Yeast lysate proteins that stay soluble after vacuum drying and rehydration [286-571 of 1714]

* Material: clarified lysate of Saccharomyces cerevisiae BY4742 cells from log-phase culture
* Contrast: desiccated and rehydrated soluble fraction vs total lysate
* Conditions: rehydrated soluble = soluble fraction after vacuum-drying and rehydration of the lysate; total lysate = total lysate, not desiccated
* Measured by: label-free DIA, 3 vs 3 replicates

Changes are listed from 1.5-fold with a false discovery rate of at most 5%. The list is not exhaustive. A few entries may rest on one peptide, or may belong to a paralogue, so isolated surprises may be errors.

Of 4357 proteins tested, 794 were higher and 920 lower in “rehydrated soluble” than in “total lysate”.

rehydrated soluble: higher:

| gene name | description | factor | replicates agreeing |
| --- | --- | --- | --- |
| PST1 | Cell wall mannoprotein PST1 | 2.3x | 3/3 |
| DPH5 | Diphthine methyl ester synthase | 2.3x | 3/3 |
| FPR2 | Peptidyl-prolyl cis-trans isomerase FPR2 | 2.3x | 3/3 |
| YDR391C | Uncharacterized protein YDR391C | 2.3x | 3/3 |
| ADH6 | NADP-dependent alcohol dehydrogenase 6 | 2.3x | 3/3 |
| YNL134C | Uncharacterized protein YNL134C | 2.3x | 3/3 |
| YBR085C-A | Uncharacterized protein YBR085C-A | 2.3x | 3/3 |
| MVD1 | Diphosphomevalonate decarboxylase | 2.3x | 3/3 |
| CBS2 | Cytochrome B translational activator CBS2 | 2.3x | 3/3 |
| SAH1 | Adenosylhomocysteinase | 2.3x | 3/3 |
| ATP14 | ATP synthase subunit H, mitochondrial | 2.3x | 3/3 |
| TRR2 | Thioredoxin reductase 2, mitochondrial | 2.3x | 3/3 |
| YUR1 | Probable mannosyltransferase YUR1 | 2.3x | 3/3 |
| ARO80 | Transcriptional activator ARO80 | 2.3x | 2/2 |
| TKL2 | Transketolase 2 | 2.3x | 3/3 |
| ADE12 | Adenylosuccinate synthetase | 2.3x | 3/3 |
| FPR1 | FK506-binding protein 1 | 2.3x | 3/3 |
| CAR1 | Arginase | 2.3x | 3/3 |
| LOT6 | NAD(P)H-dependent FMN reductase LOT6 | 2.3x | 3/3 |
| TRX1 | Thioredoxin-1 | 2.3x | 3/3 |
| IPP1 | Inorganic pyrophosphatase | 2.3x | 3/3 |
| INM1 | Inositol monophosphatase 1 | 2.3x | 3/3 |
| HSP10 | 10 kDa heat shock protein, mitochondrial | 2.3x | 3/3 |
| PHO13 | 4-nitrophenylphosphatase | 2.3x | 3/3 |
| BMH1 | Protein BMH1 | 2.3x | 3/3 |
| TMA17 | Translation machinery-associated protein 17 | 2.3x | 3/3 |
| GRX2 | Glutaredoxin-2 | 2.3x | 3/3 |
| TYS1 | Tyrosine--tRNA ligase, cytoplasmic | 2.3x | 3/3 |
| YJL218W | Putative acetyltransferase YJL218W | 2.3x | 3/3 |
| DDP1 | Diphosphoinositol polyphosphate phosphohydrolase DDP1 | 2.3x | 3/3 |
| UBC1 | Ubiquitin-conjugating enzyme E2 1 | 2.3x | 3/3 |
| ADK1 | Adenylate kinase | 2.3x | 3/3 |
| GIM3 | Prefoldin subunit 4 | 2.3x | 3/3 |
| SSH4 | Protein SSH4 | 2.2x | 3/3 |
| YDL144C | Uncharacterized protein YDL144C | 2.2x | 3/3 |
| FUB1 | Silencing boundary-establishment protein FUB1 | 2.2x | 3/3 |
| PFD1 | Prefoldin subunit 1 | 2.2x | 3/3 |
| YGL242C | Ankyrin repeat-containing protein YGL242C | 2.2x | 3/3 |
| YGR017W | Uncharacterized protein YGR017W | 2.2x | 3/3 |
| TRX2 | Thioredoxin-2 | 2.2x | 3/3 |
| INM2 | Inositol monophosphatase 2 | 2.2x | 3/3 |
| ASN1 | Asparagine synthetase [glutamine-hydrolyzing] 1 | 2.2x | 3/3 |
| ATX1 | Copper chaperone ATX1 | 2.2x | 3/3 |
| YNK1 | Nucleoside diphosphate kinase | 2.2x | 3/3 |
| YRB30 | Ran-specific GTPase-activating protein 30 | 2.2x | 3/3 |
| MTD1 | Methylenetetrahydrofolate dehydrogenase [NAD(+)] | 2.2x | 3/3 |
| YLR126C | Putative glutamine amidotransferase YLR126C | 2.2x | 3/3 |
| HRI1 | Protein HRI1 | 2.2x | 3/3 |
| ECM4 | Glutathione S-transferase omega-like 2 | 2.2x | 3/3 |
| DOG1 | 2-deoxyglucose-6-phosphate phosphatase 1 | 2.2x | 3/3 |
| GNA1 | Glucosamine 6-phosphate N-acetyltransferase | 2.2x | 3/3 |
| ARG3 | Ornithine carbamoyltransferase | 2.2x | 3/3 |
| URA4 | Dihydroorotase | 2.2x | 3/3 |
| KRE9 | Cell wall synthesis protein KRE9 | 2.2x | 3/3 |
| VHT1 | Vitamin H transporter | 2.2x | 3/3 |
| ERG12 | Mevalonate kinase | 2.2x | 3/3 |
| SAG1 | Alpha-agglutinin | 2.2x | 3/3 |
| PBI2 | Protease B inhibitor 2 | 2.2x | 3/3 |
| TDH3 | Glyceraldehyde-3-phosphate dehydrogenase 3 | 2.2x | 3/3 |
| GLK1 | Glucokinase-1 | 2.2x | 3/3 |
| COX23 | Cytochrome c oxidase-assembly factor COX23, mitochondrial | 2.2x | 3/3 |
| GRE2 | NADPH-dependent methylglyoxal reductase GRE2 | 2.2x | 3/3 |
| URA1 | Dihydroorotate dehydrogenase (fumarate) | 2.2x | 3/3 |
| THI4 | Thiamine thiazole synthase | 2.2x | 3/3 |
| ARG82 | Inositol polyphosphate multikinase | 2.2x | 3/3 |
| SPE4 | Spermine synthase SPE4 | 2.2x | 3/3 |
| DAL7 | Malate synthase 2 | 2.2x | 3/3 |
| YKE2 | Prefoldin subunit 6 | 2.2x | 3/3 |
| GCV3 | Glycine cleavage system H protein, mitochondrial | 2.2x | 3/3 |
| SCW4 | Probable family 17 glucosidase SCW4 | 2.2x | 3/3 |
| YSP3 | Subtilisin-like protease 3 | 2.1x | 3/3 |
| ALD6 | Magnesium-activated aldehyde dehydrogenase, cytosolic | 2.1x | 3/3 |
| CRC1 | Mitochondrial carnitine carrier | 2.1x | 3/3 |
| DDR48 | Stress protein DDR48 | 2.1x | 3/3 |
| CPR7 | Peptidyl-prolyl cis-trans isomerase CYP7 | 2.1x | 3/3 |
| PAN6 | Pantoate--beta-alanine ligase | 2.1x | 3/3 |
| PHO5 | Repressible acid phosphatase | 2.1x | 3/3 |
| MTC4 | Maintenance of telomere capping protein 4 | 2.1x | 3/3 |
| HOM3 | Aspartokinase | 2.1x | 3/3 |
| GPP2 | Glycerol-1-phosphate phosphohydrolase 2 | 2.1x | 3/3 |
| POL30 | Proliferating cell nuclear antigen | 2.1x | 3/3 |
| GIM5 | Prefoldin subunit 5 | 2.1x | 3/3 |
| RIB7 | 2,5-diamino-6-ribosylamino-4(3H)-pyrimidinone 5'-phosphate reductase | 2.1x | 3/3 |
| SGT2 | Small glutamine-rich tetratricopeptide repeat-containing protein 2 | 2.1x | 3/3 |
| GCY1 | Glycerol 2-dehydrogenase (NADP(+)) | 2.1x | 3/3 |
| URH1 | Uridine nucleosidase | 2.1x | 3/3 |
| GPM2 | Phosphoglycerate mutase 2 | 2.1x | 3/3 |
| PRY3 | Cell wall protein PRY3 | 2.1x | 3/3 |
| YHR112C | Uncharacterized trans-sulfuration enzyme YHR112C | 2.1x | 3/3 |
| SVF1 | Ceramide-binding protein SVF1 | 2.1x | 3/3 |
| SER3 | D-3-phosphoglycerate dehydrogenase 1 | 2.1x | 3/3 |
| YOR111W | dTTP/UTP pyrophosphatase | 2.1x | 3/3 |
| DPS1 | Aspartate--tRNA ligase, cytoplasmic | 2.1x | 3/3 |
| TKL1 | Transketolase 1 | 2.1x | 3/3 |
| AIP1 | Actin-interacting protein 1 | 2.1x | 3/3 |
| CCW14 | Covalently-linked cell wall protein 14 | 2.1x | 3/3 |
| GSP2 | GTP-binding nuclear protein GSP2/CNR2 | 2.1x | 3/3 |
| LYS21 | Homocitrate synthase, mitochondrial | 2.1x | 3/3 |
| SNZ1 | Pyridoxal 5'-phosphate synthase subunit SNZ1 | 2.1x | 3/3 |
| PUT2 | Delta-1-pyrroline-5-carboxylate dehydrogenase, mitochondrial | 2.1x | 3/3 |
| ECM15 | UPF0045 protein ECM15 | 2.1x | 3/3 |
| SSA1 | Heat shock protein SSA1 | 2.1x | 3/3 |
| TIM13 | Mitochondrial import inner membrane translocase subunit TIM13 | 2.1x | 3/3 |
| ABZ2 | Aminodeoxychorismate lyase | 2x | 3/3 |
| OPI10 | Protein OPI10 | 2x | 3/3 |
| TPD3 | Protein phosphatase PP2A regulatory subunit A | 2x | 3/3 |
| GRX8 | Glutaredoxin-8 | 2x | 3/3 |
| UGA2 | Succinate-semialdehyde dehydrogenase [NADP(+)] | 2x | 3/3 |
| QRI7 | tRNA N6-adenosine threonylcarbamoyltransferase, mitochondrial | 2x | 3/3 |
| THI80 | Thiamine pyrophosphokinase | 2x | 3/3 |
| REE1 | Regulation of enolase protein 1 | 2x | 3/3 |
| APE4 | Aspartyl aminopeptidase 4 | 2x | 3/3 |
| PHO3 | Constitutive acid phosphatase | 2x | 3/3 |
| HAM1 | Inosine triphosphate pyrophosphatase | 2x | 3/3 |
| LDB17 | Protein LDB17 | 2x | 3/3 |
| PRO2 | Gamma-glutamyl phosphate reductase | 2x | 3/3 |
| GRX5 | Monothiol glutaredoxin-5, mitochondrial | 2x | 3/3 |
| HBT1 | Protein HBT1 | 2x | 3/3 |
| YER034W | Uncharacterized protein YER034W | 2x | 3/3 |
| NAS6 | Probable 26S proteasome regulatory subunit p28 | 2x | 3/3 |
| IDI1 | Isopentenyl-diphosphate delta-isomerase | 2x | 3/3 |
| PTC6 | [Pyruvate dehydrogenase [acetyl-transferring]]-phosphatase 2, mitochondrial | 2x | 3/3 |
| RIB5 | Riboflavin synthase | 2x | 3/3 |
| CRH1 | Congo red hypersensitive protein 1 | 2x | 3/3 |
| TDH2 | Glyceraldehyde-3-phosphate dehydrogenase 2 | 2x | 3/3 |
| TRP3 | Multifunctional tryptophan biosynthesis protein | 2x | 3/3 |
| MET22 | 3'(2'),5'-bisphosphate nucleotidase | 2x | 3/3 |
| VMR1 | ABC transporter ATP-binding protein/permease VMR1 | 2x | 3/3 |
| YNR034W-A | Uncharacterized protein YNR034W-A | 2x | 3/3 |
| YBL055C | Deoxyribonuclease Tat-D | 2x | 3/3 |
| LSC1 | Succinate--CoA ligase [ADP-forming] subunit alpha, mitochondrial | 2x | 3/3 |
| SAM1 | S-adenosylmethionine synthase 1 | 2x | 3/3 |
| SPE3 | Spermidine synthase SPE3 | 2x | 3/3 |
| THR4 | Threonine synthase | 2x | 3/3 |
| CHZ1 | Histone H2A.Z-specific chaperone CHZ1 | 2x | 3/3 |
| TRP2 | Anthranilate synthase component 1 | 2x | 3/3 |
| CPP1 | Lipid-anchored plasma membrane protein CPP1 | 2x | 3/3 |
| GIM4 | Prefoldin subunit 2 | 2x | 3/3 |
| VPS75 | Vacuolar protein sorting-associated protein 75 | 2x | 3/3 |
| MNN4 | Mannosyltransferase regulator 4 | 2x | 3/3 |
| TBS1 | Uncharacterized transcriptional regulatory protein TBS1 | 2x | 3/3 |
| ECM9 | Protein ECM9 | 2x | 3/3 |
| GRS1 | Glycine--tRNA ligase 1, mitochondrial | 2x | 3/3 |

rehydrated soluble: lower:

| gene | protein name | factor | replicates agreeing |
| --- | --- | --- | --- |
| COS9 | Protein COS9 | 4.5x | 2/2 |
| ERG5 | C-22 sterol desaturase ERG5 | 4.5x | 3/3 |
| YCR043C | Uncharacterized protein YCR043C | 4.4x | 3/3 |
| NCP1 | NADPH--cytochrome P450 reductase | 4.4x | 3/3 |
| FTR1 | Plasma membrane iron permease | 4.4x | 3/3 |
| NUC1 | Mitochondrial nuclease | 4.4x | 3/3 |
| DPL1 | Sphingosine-1-phosphate lyase | 4.4x | 3/3 |
| YGL176C | Uncharacterized protein YGL176C | 4.4x | 2/2 |
| YHM2 | Citrate/oxoglutarate carrier protein | 4.4x | 3/3 |
| SWP1 | Dolichyl-diphosphooligosaccharide--protein glycosyltransferase subunit SWP1 | 4.3x | 3/3 |
| SCM4 | Protein SCM4 | 4.3x | 3/3 |
| YPR114W | Uncharacterized TLC domain-containing protein YPR114W | 4.3x | 3/3 |
| QDR2 | Quinidine resistance protein 2 | 4.3x | 3/3 |
| MIC26 | MICOS subunit MIC26 | 4.2x | 3/3 |
| ERG3 | Delta(7)-sterol 5(6)-desaturase ERG3 | 4.2x | 3/3 |
| MAL13 | Maltose fermentation regulatory protein MAL13 | 4.1x | 3/3 |
| SMF3 | Iron transporter SMF3 | 4.1x | 3/3 |
| SPC2 | Signal peptidase complex subunit 2 | 4.1x | 2/2 |
| IZH2 | ADIPOR-like receptor IZH2 | 4.1x | 3/3 |
| VMA9 | V-type proton ATPase subunit e | 4.1x | 3/3 |
| VTC2 | Vacuolar transporter chaperone complex subunit 2 | 4.1x | 3/3 |
| ERP2 | Protein ERP2 | 4.1x | 3/3 |
| PDR5 | Pleiotropic ABC efflux transporter of multiple drugs | 4.1x | 3/3 |
| FRE1 | Ferric/cupric reductase transmembrane component 1 | 4x | 3/3 |
| PMT1 | Dolichyl-phosphate-mannose--protein mannosyltransferase 1 | 4x | 3/3 |
| NDE1 | External NADH-ubiquinone oxidoreductase 1, mitochondrial | 4x | 3/3 |
| HRD3 | ERAD-associated E3 ubiquitin-protein ligase component HRD3 | 4x | 3/3 |
| HXT4 | Low-affinity glucose transporter HXT4 | 4x | 3/3 |
| HOL1 | Protein HOL1 | 3.9x | 2/2 |
| YPK9 | Vacuolar cation-transporting ATPase YPK9 | 3.9x | 3/3 |
| SLC1 | 1-acyl-sn-glycerol-3-phosphate acyltransferase | 3.9x | 3/3 |
| TY1A-MR1 | Transposon Ty1-MR1 Gag polyprotein | 3.9x | 3/3 |
| SML1 | Ribonucleotide reductase inhibitor protein SML1 | 3.9x | 3/3 |
| PBN1 | Protein PBN1 | 3.9x | 3/3 |
| PHO84 | Inorganic phosphate transporter PHO84 | 3.8x | 3/3 |
| CDC14 | Tyrosine-protein phosphatase CDC14 | 3.8x | 3/3 |
| JJJ1 | J protein JJJ1 | 3.8x | 3/3 |
| TCB1 | Tricalbin-1 | 3.8x | 3/3 |
| ATG44 | Mitofissin | 3.8x | 2/2 |
| GTR2 | GTP-binding protein GTR2 | 3.8x | 3/3 |
| SLY41 | Uncharacterized transporter SLY41 | 3.7x | 2/2 |
| ATP4 | ATP synthase subunit 4, mitochondrial | 3.7x | 3/3 |
| VTC3 | Vacuolar transporter chaperone 3 complex subunit 3 | 3.7x | 3/3 |
| YPR063C | Uncharacterized protein YPR063C | 3.7x | 3/3 |
| PXR1 | Protein PXR1 | 3.7x | 3/3 |
| NOP56 | Nucleolar protein 56 | 3.7x | 3/3 |
| FMP42 | Protein FMP42 | 3.6x | 3/3 |
| CBR1 | NADH-cytochrome b5 reductase 1 | 3.6x | 3/3 |
| ALG5 | Dolichyl-phosphate beta-glucosyltransferase | 3.6x | 3/3 |
| VMA6 | V-type proton ATPase subunit d | 3.6x | 3/3 |
| HXT1 | Low-affinity glucose transporter HXT1 | 3.6x | 3/3 |
| MNN11 | Probable alpha-1,6-mannosyltransferase MNN11 | 3.6x | 3/3 |
| CST26 | 2-acyl-1-lysophosphatidylinositol acyltransferase | 3.6x | 3/3 |
| SAM37 | Sorting assembly machinery 37 kDa subunit | 3.5x | 3/3 |
| PSG1 | PMA1 stabilization in the Golgi protein 1 | 3.5x | 3/3 |
| PFA3 | Palmitoyltransferase PFA3 | 3.5x | 2/2 |
| UBC6 | Ubiquitin-conjugating enzyme E2 6 | 3.5x | 3/3 |
| SUR2 | Sphingolipid C4-hydroxylase SUR2 | 3.5x | 3/3 |
| ATP18 | ATP synthase subunit J, mitochondrial | 3.5x | 3/3 |
| VAC8 | Vacuolar protein 8 | 3.4x | 3/3 |
| PRM9/PRM8 | Pheromone-regulated membrane protein 9 | 3.4x | 3/3 |
| YLR271W | Uncharacterized protein YLR271W | 3.4x | 3/3 |
| GPI12 | N-acetylglucosaminyl-phosphatidylinositol de-N-acetylase | 3.4x | 2/2 |
| OST2 | Dolichyl-diphosphooligosaccharide--protein glycosyltransferase subunit OST2 | 3.4x | 3/3 |
| NYV1 | Vacuolar v-SNARE NYV1 | 3.4x | 3/3 |
| YCF1 | Metal resistance protein YCF1 | 3.4x | 3/3 |
| GGC1 | Mitochondrial GTP/GDP carrier protein 1 | 3.4x | 3/3 |
| SEC62 | Translocation protein SEC62 | 3.3x | 3/3 |
| ERG9 | Squalene synthase ERG9 | 3.3x | 3/3 |
| EXP1 | ER export of PMA1 protein 1 | 3.3x | 3/3 |
| FRE7 | Ferric/cupric reductase transmembrane component 7 | 3.3x | 3/3 |
| NOP1 | rRNA 2'-O-methyltransferase fibrillarin | 3.3x | 3/3 |
| CHA1 | Catabolic L-serine/threonine dehydratase | 3.3x | 3/3 |
| PFF1 | Vacuolar membrane protease | 3.3x | 3/3 |
| ISC1 | Inositol phosphosphingolipids phospholipase C | 3.3x | 3/3 |
| CHO2 | Phosphatidylethanolamine N-methyltransferase | 3.3x | 3/3 |
| RPS0B | Small ribosomal subunit protein uS2B | 3.3x | 3/3 |
| TRF5 | Poly(A) RNA polymerase protein 1 | 3.2x | 3/3 |
| NOP58 | Nucleolar protein 58 | 3.2x | 3/3 |
| AUR1 | Inositol phosphorylceramide synthase catalytic subunit AUR1 | 3.2x | 3/3 |
| SBH1 | Protein transport protein SBH1 | 3.2x | 3/3 |
| TMA23 | Protein TMA23 | 3.2x | 3/3 |
| YKL023W | Uncharacterized protein YKL023W | 3.2x | 3/3 |
| UBA4 | Adenylyltransferase and sulfurtransferase UBA4 | 3.2x | 3/3 |
| YJL133C-A | Uncharacterized protein YJL133C-A | 3.2x | 3/3 |
| DFM1 | DER1-like family member protein 1 | 3.2x | 3/3 |
| CUE1 | Coupling of ubiquitin conjugation to ER degradation protein 1 | 3.1x | 3/3 |
| YBR287W | Uncharacterized transporter YBR287W | 3.1x | 3/3 |
| LOA1 | Lysophosphatidic acid:oleoyl-CoA acyltransferase 1 | 3.1x | 3/3 |
| TCB2 | Tricalbin-2 | 3.1x | 3/3 |
| OMA1 | Mitochondrial metalloendopeptidase OMA1 | 3.1x | 2/2 |
| ERG1 | Squalene epoxidase ERG1 | 3.1x | 3/3 |
| UBX2 | UBX domain-containing protein 2 | 3.1x | 3/3 |
| KAR4 | Karyogamy protein KAR4 | 3x | 3/3 |
| MNN10 | Probable alpha-1,6-mannosyltransferase MNN10 | 3x | 3/3 |
| MSP1 | Outer mitochondrial transmembrane helix translocase | 3x | 3/3 |
| YMR209C | Uncharacterized protein YMR209C | 3x | 3/3 |
| SUR7 | Protein SUR7 | 3x | 3/3 |
| TOM5 | Mitochondrial import receptor subunit TOM5 | 3x | 2/2 |
| ERJ5 | ER-localized J domain-containing protein 5 | 3x | 3/3 |
| RSN1 | Uncharacterized protein RSN1 | 3x | 3/3 |
| MCY1 | Putative mitochondrial cysteine synthase | 3x | 3/3 |
| SEC12 | Guanine nucleotide-exchange factor SEC12 | 2.9x | 3/3 |
| ITR1 | Myo-inositol transporter 1 | 2.9x | 3/3 |
| ILV6 | Acetolactate synthase small subunit, mitochondrial | 2.9x | 3/3 |
| DIP5 | Dicarboxylic amino acid permease | 2.9x | 3/3 |
| SEC17 | Alpha-soluble NSF attachment protein | 2.9x | 3/3 |
| IFH1 | Protein IFH1 | 2.9x | 3/3 |
| SHR3 | Secretory component protein SHR3 | 2.9x | 2/2 |
| MNN2 | Alpha-1,2-mannosyltransferase MNN2 | 2.9x | 3/3 |
| RPL34A | Large ribosomal subunit protein eL34A | 2.9x | 3/3 |
| NSG1 | Protein NSG1 | 2.9x | 3/3 |
| PDR12 | ATP-dependent permease PDR12 | 2.9x | 3/3 |
| KRE2 | Glycolipid 2-alpha-mannosyltransferase | 2.9x | 3/3 |
| TOM70 | Mitochondrial import receptor subunit TOM70 | 2.8x | 3/3 |
| COS2/COS3/COS1 | Protein COS2 | 2.8x | 3/3 |
| ARE1 | Sterol O-acyltransferase 1 | 2.8x | 3/3 |
| LAG1 | Ceramide synthase LAG1 | 2.8x | 2/2 |
| TSC10 | 3-ketodihydrosphingosine reductase TSC10 | 2.8x | 3/3 |
| TY1B-DR3 | Transposon Ty1-DR3 Gag-Pol polyprotein | 2.8x | 3/3 |
| HXT7 | High-affinity hexose transporter HXT7 | 2.8x | 3/3 |
| YPT7 | Ypt/Rab-type GTPase YPT7 | 2.8x | 3/3 |
| GPA1 | Guanine nucleotide-binding protein alpha-1 subunit | 2.8x | 3/3 |
| WHI4 | Protein WHI4 | 2.7x | 3/3 |
| TYW1 | S-adenosyl-L-methionine-dependent tRNA 4-demethylwyosine synthase | 2.7x | 3/3 |
| ROD1 | Protein ROD1 | 2.7x | 3/3 |
| YET3 | Endoplasmic reticulum transmembrane protein 3 | 2.7x | 3/3 |
| YJL193W | Uncharacterized transporter YJL193W | 2.7x | 2/2 |
| TCB3 | Tricalbin-3 | 2.7x | 3/3 |
| CBP4 | Assembly factor CBP4 | 2.7x | 2/2 |
| KIP1 | Kinesin-like protein KIP1 | 2.7x | 3/3 |
| VSB1 | Vacuolar basic amino acid transporter VSB1 | 2.7x | 3/3 |
| TY1B-NL1 | Transposon Ty1-NL1 Gag-Pol polyprotein | 2.7x | 3/3 |
| AYR1 | NADPH-dependent 1-acyldihydroxyacetone phosphate reductase | 2.7x | 3/3 |
| HOS3 | Histone deacetylase HOS3 | 2.7x | 3/3 |
| STT4 | Phosphatidylinositol 4-kinase STT4 | 2.7x | 3/3 |
| AVO2 | Target of rapamycin complex 2 subunit AVO2 | 2.7x | 3/3 |
| MNN9 | Mannan polymerase complexes subunit MNN9 | 2.7x | 3/3 |
| YND1 | Golgi apyrase | 2.7x | 3/3 |
| TY1B-OL | Transposon Ty1-OL Gag-Pol polyprotein | 2.7x | 3/3 |
| ADP1 | Probable ATP-dependent permease | 2.7x | 3/3 |
| SCS7 | Ceramide very long chain fatty acid hydroxylase SCS7 | 2.6x | 3/3 |
| VTC5 | Vacuole transporter chaperone complex subunit 5 | 2.6x | 3/3 |